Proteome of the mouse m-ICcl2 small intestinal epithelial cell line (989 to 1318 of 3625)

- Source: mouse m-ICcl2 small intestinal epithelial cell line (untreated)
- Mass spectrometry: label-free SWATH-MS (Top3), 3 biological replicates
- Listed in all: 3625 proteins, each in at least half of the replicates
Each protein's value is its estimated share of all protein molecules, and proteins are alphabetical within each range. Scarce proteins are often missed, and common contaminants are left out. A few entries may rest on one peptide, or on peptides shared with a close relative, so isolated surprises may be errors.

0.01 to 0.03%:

- Aacs
- Abhd14b
- Abracl
- Acaa1a
- Acot9
- Acsl5
- Afdn
- Afg3l2
- Akr1a1
- Aldh4a1
- Alyref
- Anxa11
- Aoc1
- Ap1b1
- Apeh
- Arf4
- Arfgap2
- Arhgap1
- Arl2
- Arl3
- Armc10
- Arpin
- Atad3a
- Atp1b3
- Atp2b1
- Atp5mj
- Atp5mk
- Atp6v0a1
- Atp6v0d1
- Atxn10
- Atxn2l
- Bag6
- Baiap2
- Bcap31
- Bclaf1
- Blmh
- Bop1
- Bphl
- C1qbp
- Calb1
- Calu
- Cap1
- Capn1
- Cavin3
- Ccar1
- Ccdc171
- Cdc5l
- Cdv3
- Cgn
- Chchd3
- Chd4
- Clic4
- Clptm1
- Col18a1
- Colgalt1
- Cope
- Cops2
- Cops4
- Cops6
- Cops8
- Copz1
- Cpox
- Cpsf6
- Cpt1a
- Cpt2
- Cryz
- Csnk2a1
- Csnk2b
- Ctbp2
- Cyb5a
- Cyfip1
- Cyp3a13
- Dbn1
- Dcps
- Dctn3
- Ddah2
- Ddx18
- Ddx27
- Ddx42
- Ddx46
- Dhcr24
- Dhrs4
- Dnajc3
- Dnajc8
- Dsp
- Dtymk
- Dync1li1
- Ech1
- Efhd2
- Ehd2
- Eif3g
- Eif3k
- Eif4a2
- Emc1
- Emd
- Eps8
- Eps8l2
- Erh
- Erlin2
- Ero1a
- Ewsr1
- Exosc8
- Fabp5
- FAM120A
- Far1
- Fen1
- Fn1
- Fth1
- Gar1
- Gatd3
- Gcn1
- Gfm1
- Gfus
- Glg1
- Gmppb
- Gna11
- Gnai3
- Gnl3
- Gns
- Golm1
- Gpd2
- Gps1
- Gspt1
- Gsta4
- Gtpbp4
- Hbb-b1
- Hcfc1
- Hexb
- Hibadh
- Hkdc1
- Hm13
- Hmgb3
- Hnrnpdl
- Hnrnph2
- Hnrnpll
- Hpcal1
- Hsd17b8
- Hspg2
- Idh3g
- Ilk
- Kctd12
- Kpna3
- Lamtor2
- Larp1
- Larp4
- Lbr
- Lig1
- Llgl2
- Lrrc47
- Lsm2
- Lsm8
- Mad2l1
- Magt1
- Mapk3
- Mat2b
- Mfge8
- Mlec
- Mogs
- Mpst
- Mrpl38
- Mrps23
- Mrps30
- Mrto4
- Msh2
- Mt1
- Mtarc2
- Mthfd1l
- Mtpn
- Mtx1
- Mtx2
- Muc2
- Myo18a
- Myo5b
- Myo6
- Naa50
- Naaladl1
- Nampt
- Nap1l4
- Nasp
- Nat10
- Naxe
- Ncstn
- Ndrg1
- Ndufa10
- Ndufa12
- Ndufa13
- Ndufa9
- Ndufb5
- Ndufs2
- Nid1
- Nipsnap2
- Nt5c
- Nudcd2
- Nudt5
- Numa1
- Nup133
- Nup155
- Nup50
- Nup98
- Ociad1
- Ostf1
- Pabpn1
- Pafah1b1
- Pak2
- Palld
- Pccb
- Pcyox1
- Pdcd10
- Pdcd5
- Pdlim5
- Pdxk
- Pfdn5
- Pfdn6
- Pgp
- Pgrmc2
- Pklr
- Plcb3
- Plpbp
- Pmpca
- Poldip2
- Ppil1
- Ppp2r2a
- Ppp4c
- Praf2
- Prkar2a
- Prom1
- Prpf3
- Prpf31
- Prps1
- Psip1
- Psmb3
- Psmd5
- Psmd9
- Psme2
- Psme3
- Pspc1
- Ptges2
- Ptgs1
- Ptms
- Purb
- Pycr3
- Rab11b
- Rab1b
- Rab2a
- Rabggta
- Ranbp2
- Rap1b
- Raver1
- Rbbp4
- Rbm8a
- Rbmxl1
- Rbpms
- Rcc1
- Reep6
- Rfc4
- Rpa1
- Rpa3
- Rps27
- Rras2
- Rrm1
- Rsu1
- Samhd1
- Sar1b
- Sbds
- Scfd1
- Scp2
- Sec13
- Sec23b
- Sec61b
- Sf3a2
- Sf3a3
- Sfxn1
- Sh3bgrl
- Sh3bgrl3
- Sh3glb1
- Shtn1
- Slc12a2
- Slc1a5
- Slc25a1
- Slc25a10
- Smarca5
- Smc1a
- Smc2
- Smc3
- Smurf1
- Snx3
- Snx5
- Snx6
- Snx9
- Son
- Spr
- Sqle
- Srsf5
- Stt3b
- Stxbp2
- Suclg2
- Supt16h
- Tbl2
- Tcerg1
- Tcof1
- Tfam
- Tfrc
- Thop1
- Timm50
- Timm8b
- Tjp2
- Tnpo1
- Tpd52
- Tpp1
- Tpr
- Tra2a
- Tsfm
- Tsn
- Tubb3
- Tubb4a
- Ubap2l
- Ube2k
- Ube2l3
- Ubxn1
- Uggt1
- Umps
- Usp10
- Vps25
- Wasf2
- Wdr43
- Wdr77
- Xirp2
- Xpo5
- Xrn2
- Ykt6